## PYRC (Dihydroorotase, mitochondrial) in Oryza sativa

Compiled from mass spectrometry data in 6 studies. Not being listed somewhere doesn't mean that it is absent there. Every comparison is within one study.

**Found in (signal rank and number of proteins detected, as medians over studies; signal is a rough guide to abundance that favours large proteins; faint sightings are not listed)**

- seedling [rank 1300 of 4200 (1 study)]
- leaf (Oryza sativa with Magnaporthe oryzae) [rank 1200 of 2300 (1 study)]
- leaf [rank 2100 of 6200 (5 studies, 690 to 4700)]

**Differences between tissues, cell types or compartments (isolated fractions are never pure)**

- seed vs leaf — Oryza sativa — 4.3× lower (n=3)